# Proteome of mock-infected human A549 lung carcinoma cells (1 to 199 of 6397)

A549 is a human lung carcinoma cell line with epithelial features. It is used here as a non-permissive host for the ChAdOx1 nCoV-19 vaccine vector. These cells were grown to confluence in serum-containing medium and mock infected, so they serve as the uninfected baseline for an infection time course. Proteins were quantified by tandem mass tag labelling.

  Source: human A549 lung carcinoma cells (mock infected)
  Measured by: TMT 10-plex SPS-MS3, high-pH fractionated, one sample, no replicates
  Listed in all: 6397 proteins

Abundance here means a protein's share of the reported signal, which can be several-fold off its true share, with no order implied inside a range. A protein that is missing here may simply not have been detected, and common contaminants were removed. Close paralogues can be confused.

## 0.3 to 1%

| Gene | Protein |
| --- | --- |
| ACTG1 | Actin, cytoplasmic 2 |
| AHNAK | Neuroblast differentiation-associated protein AHNAK |
| ALDH1A1 | Aldehyde dehydrogenase 1A1 |
| ANXA2 | Annexin A2 |
| DYNC1H1 | Cytoplasmic dynein 1 heavy chain 1 |
| EEF1A1 | Elongation factor 1-alpha 1 |
| EEF2 | Elongation factor 2 |
| FLNA | Filamin-A |
| FLNB | Filamin-B |
| GAPDH | Glyceraldehyde-3-phosphate dehydrogenase |
| HSP90AA1 | Heat shock protein HSP 90-alpha |
| HSPA8 | Heat shock cognate 71 kDa protein |
| KRT18 | Keratin, type I cytoskeletal 18 |
| KRT8 | Keratin, type II cytoskeletal 8 |
| MYH9 | Myosin-9 |
| PKM | Pyruvate kinase PKM |
| PLEC | Plectin |
| PRKDC | DNA-dependent protein kinase catalytic subunit |

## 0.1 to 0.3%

| Gene name | Protein |
| --- | --- |
| AARS1 | Alanine--tRNA ligase, cytoplasmic |
| ACLY | ATP-citrate synthase |
| ACTN1 | Alpha-actinin-1 |
| ACTN4 | Alpha-actinin-4 |
| AHNAK2 | Protein AHNAK2 |
| AKAP12 | A-kinase anchor protein 12 |
| AKR1B1 | Aldo-keto reductase family 1 member B1 |
| AKR1B10 | Aldo-keto reductase family 1 member B10 |
| AKR1C3 | Aldo-keto reductase family 1 member C3 |
| ALDOA | Fructose-bisphosphate aldolase A |
| ANXA1 | Annexin A1 |
| ATP2A2 | Sarcoplasmic/endoplasmic reticulum calcium ATPase 2 |
| ATP5F1A | ATP synthase F(1) complex subunit alpha, mitochondrial |
| CALR | Calreticulin |
| CANX | Calnexin |
| CCT2 | T-complex protein 1 subunit beta |
| CCT3 | T-complex protein 1 subunit gamma |
| CCT4 | T-complex protein 1 subunit delta |
| CCT5 | T-complex protein 1 subunit epsilon |
| CCT8 | T-complex protein 1 subunit theta |
| CFL1 | Cofilin-1 |
| CKAP5 | Cytoskeleton-associated protein 5 |
| CPS1 | Carbamoyl-phosphate synthase [ammonia], mitochondrial |
| DHX9 | ATP-dependent RNA helicase A |
| DSP | Desmoplakin |
| EEF1G | Elongation factor 1-gamma |
| EIF4A1 | Eukaryotic initiation factor 4A-I |
| EIF4G1 | Eukaryotic translation initiation factor 4 gamma 1 |
| EIF5B | Eukaryotic translation initiation factor 5B |
| ENO1 | Alpha-enolase |
| EPRS1 | Bifunctional glutamate/proline--tRNA ligase |
| FASN | Fatty acid synthase |
| FKBP4 | Peptidyl-prolyl cis-trans isomerase FKBP4 |
| G6PD | Glucose-6-phosphate 1-dehydrogenase |
| GCN1 | Stalled ribosome sensor GCN1 |
| GDI2 | Rab GDP dissociation inhibitor beta |
| H4C1 | Histone H4 |
| HDLBP | Vigilin |
| HNRNPA2B1 | Heterogeneous nuclear ribonucleoproteins A2/B1 |
| HNRNPK | Heterogeneous nuclear ribonucleoprotein K |
| HNRNPM | Heterogeneous nuclear ribonucleoprotein M |
| HNRNPU | Heterogeneous nuclear ribonucleoprotein U |
| HSP90AB1 | Heat shock protein HSP 90-beta |
| HSP90B1 | Endoplasmin |
| HSPA4 | Heat shock 70 kDa protein 4 |
| HSPA5 | Endoplasmic reticulum chaperone BiP |
| HSPA9 | Stress-70 protein, mitochondrial |
| HSPD1 | 60 kDa heat shock protein, mitochondrial |
| HSPH1 | Heat shock protein 105 kDa |
| HUWE1 | E3 ubiquitin-protein ligase HUWE1 |
| IQGAP1 | Ras GTPase-activating-like protein IQGAP1 |
| KRT7 | Keratin, type II cytoskeletal 7 |
| KTN1 | Kinectin |
| LDHA | L-lactate dehydrogenase A chain |
| LDHB | L-lactate dehydrogenase B chain |
| LMNA | Prelamin-A/C |
| LRPPRC | Leucine-rich PPR motif-containing protein, mitochondrial |
| MAP1B | Microtubule-associated protein 1B |
| MKI67 | Proliferation marker protein Ki-67 |
| MSN | Moesin |
| MYO1B | Unconventional myosin-Ib |
| MYOF | Myoferlin |
| NCL | Nucleolin |
| NPM1 | Nucleophosmin |
| NQO1 | NAD(P)H dehydrogenase [quinone] 1 |
| P4HB | Protein disulfide-isomerase |
| PA2G4 | Proliferation-associated protein 2G4 |
| PABPC1 | Polyadenylate-binding protein 1 |
| PARP1 | Poly [ADP-ribose] polymerase 1 |
| PDIA4 | Protein disulfide-isomerase A4 |
| PFKP | ATP-dependent 6-phosphofructokinase, platelet type |
| PFN1 | Profilin-1 |
| PGD | 6-phosphogluconate dehydrogenase, decarboxylating |
| PGK1 | Phosphoglycerate kinase 1 |
| PLS3 | Plastin-3 |
| PPIA | Peptidyl-prolyl cis-trans isomerase A |
| PRDX1 | Peroxiredoxin-1 |
| PRPF8 | Pre-mRNA-processing-splicing factor 8 |
| RANBP2 | E3 SUMO-protein ligase RanBP2 |
| RPL4 | Large ribosomal subunit protein uL4 |
| RPS2 | Small ribosomal subunit protein uS5 |
| RPS27A | Ubiquitin-ribosomal protein eS31 fusion protein |
| RPS3 | Small ribosomal subunit protein uS3 |
| RPS4X | Small ribosomal subunit protein eS4, X isoform |
| RRBP1 | Ribosome-binding protein 1 |
| SLC3A2 | Amino acid transporter heavy chain SLC3A2 |
| SNRNP200 | U5 small nuclear ribonucleoprotein 200 kDa helicase |
| SPTAN1 | Spectrin alpha chain, non-erythrocytic 1 |
| SPTBN1 | Spectrin beta chain, non-erythrocytic 1 |
| STIP1 | Stress-induced-phosphoprotein 1 |
| TAGLN2 | Transgelin-2 |
| TKT | Transketolase |
| TLN1 | Talin-1 |
| TOP2A | DNA topoisomerase 2-alpha |
| TPI1 | Triosephosphate isomerase |
| TPR | Nucleoprotein TPR |
| TUBB4B | Tubulin beta-4B chain |
| TXNRD1 | Thioredoxin reductase 1, cytoplasmic |
| UBR4 | E3 ubiquitin-protein ligase UBR4 |
| UGDH | UDP-glucose 6-dehydrogenase |
| VCL | Vinculin |
| VCP | Transitional endoplasmic reticulum ATPase |
| VIM | Vimentin |
| XRCC5 | X-ray repair cross-complementing protein 5 |
| XRCC6 | X-ray repair cross-complementing protein 6 |
| YWHAE | 14-3-3 protein epsilon |
| YWHAQ | 14-3-3 protein theta |
| YWHAZ | 14-3-3 protein zeta/delta |

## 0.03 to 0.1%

| Symbol | Protein |
| --- | --- |
| ACACA | Acetyl-CoA carboxylase 1 |
| AHCY | Adenosylhomocysteinase |
| AKR1C1 | Aldo-keto reductase family 1 member C1 |
| ANXA4 | Annexin A4 |
| ATP5F1B | ATP synthase F(1) complex subunit beta, mitochondrial |
| BASP1 | Brain acid soluble protein 1 |
| CAD | Multifunctional protein CAD |
| CAND1 | Cullin-associated NEDD8-dissociated protein 1 |
| CAP1 | Adenylyl cyclase-associated protein 1 |
| CCT7 | T-complex protein 1 subunit eta |
| CHD4 | Chromodomain-helicase-DNA-binding protein 4 |
| COPA | Coatomer subunit alpha |
| CSE1L | Exportin-2 |
| DDX1 | ATP-dependent RNA helicase DDX1 |
| DDX21 | Nucleolar RNA helicase 2 |
| DHX15 | ATP-dependent RNA helicase DHX15 |
| EZR | Ezrin |
| GOLGB1 | Golgin subfamily B member 1 |
| H1-4 | Histone H1.4 |
| H2BC21 | Histone H2B type 2-E |
| HMGB1 | High mobility group protein B1 |
| HNRNPC | Heterogeneous nuclear ribonucleoproteins C1/C2 |
| HSPE1 | 10 kDa heat shock protein, mitochondrial |
| IARS1 | Isoleucine--tRNA ligase, cytoplasmic |
| IMMT | MICOS complex subunit MIC60 |
| IPO5 | Importin-5 |
| KIF5B | Kinesin-1 heavy chain |
| KPNB1 | Importin subunit beta-1 |
| MDH2 | Malate dehydrogenase, mitochondrial |
| MYBBP1A | Myb-binding protein 1A |
| NCAPD2 | Condensin complex subunit 1 |
| NPEPPS | Puromycin-sensitive aminopeptidase |
| NUMA1 | Nuclear mitotic apparatus protein 1 |
| PCBP1 | Poly(rC)-binding protein 1 |
| PCNA | Proliferating cell nuclear antigen |
| PDCD6IP | Programmed cell death 6-interacting protein |
| PDIA3 | Protein disulfide-isomerase A3 |
| PGAM1 | Phosphoglycerate mutase 1 |
| PPP2R1A | Serine/threonine-protein phosphatase 2A 65 kDa regulatory subunit A alpha isoform |
| PRMT1 | Protein arginine N-methyltransferase 1 |
| PSMC2 | 26S proteasome regulatory subunit 7 |
| PSMD2 | 26S proteasome non-ATPase regulatory subunit 2 |
| PYGB | Glycogen phosphorylase, brain form |
| RACK1 | Small ribosomal subunit protein RACK1 |
| RARS1 | Arginine--tRNA ligase, cytoplasmic |
| ROCK2 | Rho-associated protein kinase 2 |
| RPL3 | Large ribosomal subunit protein uL3 |
| RPL5 | Large ribosomal subunit protein uL18 |
| RPLP0 | Large ribosomal subunit protein uL10 |
| RPS3A | Small ribosomal subunit protein eS1 |
| SERBP1 | SERPINE1 mRNA-binding protein 1 |
| SF3B1 | Splicing factor 3B subunit 1 |
| SLC25A5 | ADP/ATP translocase 2 |
| SMC1A | Structural maintenance of chromosomes protein 1A |
| SMC2 | Structural maintenance of chromosomes protein 2 |
| SMC3 | Structural maintenance of chromosomes protein 3 |
| SND1 | Staphylococcal nuclease domain-containing protein 1 |
| SRRM2 | Serine/arginine repetitive matrix protein 2 |
| SSB | Lupus La protein |
| SUPT16H | FACT complex subunit SPT16 |
| SYNCRIP | Heterogeneous nuclear ribonucleoprotein Q |
| TALDO1 | Transaldolase |
| TARS1 | Threonine--tRNA ligase 1, cytoplasmic |
| TCOF1 | Treacle protein |
| TCP1 | T-complex protein 1 subunit alpha |
| TFRC | Transferrin receptor protein 1 |
| TUFM | Elongation factor Tu, mitochondrial |
| TXN | Thioredoxin |
| UBA1 | Ubiquitin-like modifier-activating enzyme 1 |
| USP9X | Ubiquitin carboxyl-terminal hydrolase 9X |
| VDAC1 | Non-selective voltage-gated ion channel VDAC1 |
| XPO1 | Exportin-1 |
| YARS1 | Tyrosine--tRNA ligase, cytoplasmic |

Besides abundant cytoskeletal, glycolytic and chaperone proteins, the top of the list carries the simple-epithelial keratins 8, 18 and 7. It also holds high levels of the detoxifying enzymes ALDH1A1 and AKR1B10, which are characteristic of this cell line. Carbamoyl-phosphate synthase 1, usually thought of as a liver urea-cycle enzyme, is also prominent, which is a known feature of A549 cells.